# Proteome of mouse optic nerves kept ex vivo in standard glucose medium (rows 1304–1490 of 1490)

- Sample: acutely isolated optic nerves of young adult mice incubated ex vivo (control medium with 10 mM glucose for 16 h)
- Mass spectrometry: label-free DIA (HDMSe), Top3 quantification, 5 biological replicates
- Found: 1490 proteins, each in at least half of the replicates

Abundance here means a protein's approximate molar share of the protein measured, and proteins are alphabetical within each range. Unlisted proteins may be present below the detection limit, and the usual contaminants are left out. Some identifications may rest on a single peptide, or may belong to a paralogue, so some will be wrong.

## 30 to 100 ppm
gene	description
Actn2	Alpha-actinin-2
Actn3	Alpha-actinin-3
Acy1	Aminoacylase-1
Afg2a	ATPase family gene 2 protein homolog A
Aifm1	Apoptosis-inducing factor 1, mitochondrial
Akr1b8	Aldose reductase-related protein 2
Asah1	Acid ceramidase
Atad1	Outer mitochondrial transmembrane helix translocase
Atp6v0d1	V-type proton ATPase subunit d 1
Chl1	Neural cell adhesion molecule L1-like protein
Cmbl	Carboxymethylenebutenolidase homolog
Cops2	COP9 signalosome complex subunit 2
Cpd	Carboxypeptidase D
Czib	CXXC motif containing zinc binding protein
D1Pas1	Putative ATP-dependent RNA helicase Pl10
Des	Desmin
Dhdh	Trans-1,2-dihydrobenzene-1,2-diol dehydrogenase
Dnajb2	DnaJ homolog subfamily B member 2
Ech1	Delta(3,5)-Delta(2,4)-dienoyl-CoA isomerase, mitochondrial
Eftud2	116 kDa U5 small nuclear ribonucleoprotein component
Eif3a	Eukaryotic translation initiation factor 3 subunit A
Eif3i	Eukaryotic translation initiation factor 3 subunit I
Ercc6	DNA excision repair protein ERCC-6
Etf1	Eukaryotic peptide chain release factor subunit 1
Exph5	Exophilin-5
Fgfr3	Fibroblast growth factor receptor 3
Fgfr4	Fibroblast growth factor receptor 4
Flot2	Flotillin-2
Flt1	Vascular endothelial growth factor receptor 1
G6pd2	Glucose-6-phosphate 1-dehydrogenase 2
Gabarapl2	Gamma-aminobutyric acid receptor-associated protein-like 2
Glrx	Glutaredoxin-1
Gna12	Guanine nucleotide-binding protein subunit alpha-12
Grid2ip	Delphilin
Gstm3	Glutathione S-transferase Mu 3
H2-L	H-2 class I histocompatibility antigen, L-D alpha chain
H2-Q7	H-2 class I histocompatibility antigen, Q7 alpha chain
H2bc26	Histone H2B type 3-B
Hdgf	Hepatoma-derived growth factor
Hibch	3-hydroxyisobutyryl-CoA hydrolase, mitochondrial
Hmgcl	Hydroxymethylglutaryl-CoA lyase, mitochondrial
Ilk	Scaffold protein ILK
Impact	Protein IMPACT
Kdr	Vascular endothelial growth factor receptor 2
Kif27	Kinesin-like protein KIF27
Kndc1	Kinase non-catalytic C-lobe domain-containing protein 1
Micos13	MICOS complex subunit MIC13
Mpp2	MAGUK p55 subfamily member 2
Msra	Mitochondrial peptide methionine sulfoxide reductase
Mtx2	Metaxin-2
Nt5c2	Cytosolic purine 5'-nucleotidase
Nudt2	Bis(5'-nucleosyl)-tetraphosphatase [asymmetrical]
Nwd1	NACHT domain- and WD repeat-containing protein 1
Pfdn2	Prefoldin subunit 2
Pithd1	PITH domain-containing protein 1
Ppp3cb	Serine/threonine-protein phosphatase 2B catalytic subunit beta isoform
Prpsap1	Phosphoribosyl pyrophosphate synthase-associated protein 1
Prpsap2	Phosphoribosyl pyrophosphate synthase-associated protein 2
Prune2	Protein prune homolog 2
Psmb7	Proteasome subunit beta type-7
Psmb8	Proteasome subunit beta type-8
Psmd12	26S proteasome non-ATPase regulatory subunit 12
Psmd3	26S proteasome non-ATPase regulatory subunit 3
Ptbp1	Polypyrimidine tract-binding protein 1
Rab22a	Ras-related protein Rab-22A
Rb1cc1	RB1-inducible coiled-coil protein 1
Rheb	GTP-binding protein Rheb
Selenbp2	Selenium-binding protein 2
Serpini2	Serpin I2
Slc1a4	Neutral amino acid transporter A
Snx3	Sorting nexin-3
Stx1a	Syntaxin-1A
Stx7	Syntaxin-7
Sult4a1	Sulfotransferase 4A1
Tcaf1	TRPM8 channel-associated factor 1
Thbs1	Thrombospondin-1

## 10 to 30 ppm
gene	description
Actr3b	Actin-related protein 3B
Ado	2-aminoethanethiol dioxygenase
Ak2	Adenylate kinase 2, mitochondrial
Atg4d	Cysteine protease ATG4D
Atp12a	Potassium-transporting ATPase alpha chain 2
Bdp1	Transcription factor TFIIIB component B'' homolog
Camk2a	Calcium/calmodulin-dependent protein kinase type II subunit alpha
Capns2	Calpain small subunit 2
Cdc42bpg	Serine/threonine-protein kinase MRCK gamma
Cdipt	CDP-diacylglycerol--inositol 3-phosphatidyltransferase
Ckm	Creatine kinase M-type
Clip2	CAP-Gly domain-containing linker protein 2
Cyria	CYFIP-related Rac1 interactor A
Ddx39a	ATP-dependent RNA helicase DDX39A
Ddx3y	ATP-dependent RNA helicase DDX3Y
Deup1	Deuterosome assembly protein 1
Diras1	GTP-binding protein Di-Ras1
Dis3	Exosome complex exonuclease RRP44
Dnai7	Dynein axonemal intermediate chain 7
Dnajb4	DnaJ homolog subfamily B member 4
Efcab6	EF-hand calcium-binding domain-containing protein 6
Ehd4	EH domain-containing protein 4
Eif3b	Eukaryotic translation initiation factor 3 subunit B
Erlin1	Erlin-1
Fgfr1	Fibroblast growth factor receptor 1
Fgfr2	Fibroblast growth factor receptor 2
Flt3	Receptor-type tyrosine-protein kinase FLT3
Flt4	Vascular endothelial growth factor receptor 3
Fyn	Tyrosine-protein kinase Fyn
G2e3	G2/M phase-specific E3 ubiquitin-protein ligase
Gdap1l1	Ganglioside-induced differentiation-associated protein 1-like 1
Gnat2	Guanine nucleotide-binding protein G(t) subunit alpha-2
Gnat3	Guanine nucleotide-binding protein G(t) subunit alpha-3
Gnb3	Guanine nucleotide-binding protein G(I)/G(S)/G(T) subunit beta-3
Gstm6	Glutathione S-transferase Mu 6
H2-D1	H-2 class I histocompatibility antigen, alpha chain
Hk3	Hexokinase-3
Hpcal4	Hippocalcin-like protein 4
Hspa12b	Heat shock 70 kDa protein 12B
Hspa1l	Heat shock 70 kDa protein 1-like
Kcna1	Potassium voltage-gated channel subfamily A member 1
Kcna5	Potassium voltage-gated channel subfamily A member 5
Kif2b	Kinesin-like protein KIF2B
Kit	Mast/stem cell growth factor receptor Kit
Krt20	Keratin, type I cytoskeletal 20
Map3k12	Mitogen-activated protein kinase kinase kinase 12
Map3k21	Mitogen-activated protein kinase kinase kinase 21
Mcf2l	Guanine nucleotide exchange factor DBS
Mtch1	Mitochondrial carrier homolog 1
Myl10	Myosin regulatory light chain 10
Myl6b	Myosin light chain 6B
Nalcn	Sodium leak channel NALCN
Negr1	Neuronal growth regulator 1
Nlk	Serine/threonine-protein kinase NLK
Pcbp3	Poly(rC)-binding protein 3
Pcnx3	Pecanex-like protein 3
Pde4dip	Myomegalin
Pdgfra	Platelet-derived growth factor receptor alpha
Pgrmc2	Membrane-associated progesterone receptor component 2
Pip4k2b	Phosphatidylinositol 5-phosphate 4-kinase type-2 beta
Pklr	Pyruvate kinase PKLR
Polk	DNA polymerase kappa
Ppp2r1b	Serine/threonine-protein phosphatase 2A 65 kDa regulatory subunit A beta isoform
Ppp2r2b	Serine/threonine-protein phosphatase 2A 55 kDa regulatory subunit B beta isoform
Ppp2r2d	Serine/threonine-protein phosphatase 2A 55 kDa regulatory subunit B delta isoform
Ppp3cc	Serine/threonine-protein phosphatase 2B catalytic subunit gamma isoform
Prdx4	Peroxiredoxin-4
Prkca	Protein kinase C alpha type
Rab2b	Ras-related protein Rab-2B
Rab30	Ras-related protein Rab-30
Rab3b	Ras-related protein Rab-3B
Rab4b	Ras-related protein Rab-4B
Ralb	Ras-related protein Ral-B
Rap2b	Ras-related protein Rap-2b
Sar1b	Small COPII coat GTPase SAR1B
Septin10	Septin-10
Septin6	Septin-6
Sfn	14-3-3 protein sigma
Slc25a18	Mitochondrial glutamate carrier 2
Slc25a31	ADP/ATP translocase 4
Snap23	Synaptosomal-associated protein 23
Tpr	Nucleoprotein TPR
Trim23	E3 ubiquitin-protein ligase TRIM23
Tubb1	Tubulin beta-1 chain
Twf2	Twinfilin-2
Ube4b	Ubiquitin conjugation factor E4 B
Znf142	Zinc finger protein 142
Znf518a	Zinc finger protein 518A

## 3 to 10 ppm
gene	description
Acsm5	Acyl-coenzyme A synthetase ACSM5, mitochondrial
Adcy8	Adenylate cyclase type 8
Akr1c13	Aldo-keto reductase family 1 member C13
Cct6b	T-complex protein 1 subunit zeta-2
Cdk3	Cyclin-dependent kinase 3
Cdk6	Cyclin-dependent kinase 6
Gmip	GEM-interacting protein
Gnat1	Guanine nucleotide-binding protein G(t) subunit alpha-1
H2-K1	H-2 class I histocompatibility antigen, K-B alpha chain
Krt8	Keratin, type II cytoskeletal 8
Ldhc	L-lactate dehydrogenase C chain
Pdgfrb	Platelet-derived growth factor receptor beta
Peg3	Paternally-expressed gene 3 protein
Pgam2	Phosphoglycerate mutase 2
Prpf40b	Pre-mRNA-processing factor 40 homolog B
Rab15	Ras-related protein Rab-15
Rab33b	Ras-related protein Rab-33B
Rab37	Ras-related protein Rab-37
Septin14	Septin-14
Serpinb1b	Leukocyte elastase inhibitor B
Spag5	Sperm-associated antigen 5
Vamp2	Vesicle-associated membrane protein 2

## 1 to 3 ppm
gene	name
Hbb-b2	Hemoglobin subunit beta-2